## PWWP domain-containing protein (crf4-3) in Neurospora crassa [Q7SH45]

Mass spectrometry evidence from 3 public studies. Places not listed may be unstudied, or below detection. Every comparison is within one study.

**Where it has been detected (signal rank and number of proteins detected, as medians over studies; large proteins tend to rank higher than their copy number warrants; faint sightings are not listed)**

• conidia  no. 380 of 3600 (1 study)
• mycelium  no. 430 of 3600 (1 study)
• cultured cells  no. 800 of 3200 (2 studies, 580 to 1000)